# Saccharomyces cerevisiae MMS4 (Crossover junction endonuclease MMS4) [P38257]

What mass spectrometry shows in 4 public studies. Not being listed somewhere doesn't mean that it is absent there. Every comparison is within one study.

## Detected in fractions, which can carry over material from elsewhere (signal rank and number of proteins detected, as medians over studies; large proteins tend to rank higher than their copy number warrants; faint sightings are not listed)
cultured cells, chromatin  #930 of 4600 (1 study)

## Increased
2 ug/ml tunicamycin (3 h) vs untreated [whole-cell homogenate of Saccharomyces cerevisiae (strain SSY122) cells grown in SCD medium]: quantified only in tunicamycin (n=3)

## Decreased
Zeocin vs untreated, in wild-type cells [chromatin fraction of alpha-factor G1-arrested Saccharomyces cerevisiae cells]: 1.4x (n=3)

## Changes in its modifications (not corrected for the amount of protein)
S56 phosphorylation (P38257): starvation vs exponential growth [Saccharomyces cerevisiae BY4741 cells]: 1.9x lower (n=2)
S61 phosphorylation (P38257): starvation vs exponential growth [Saccharomyces cerevisiae BY4741 cells]: 3.7x lower (n=2)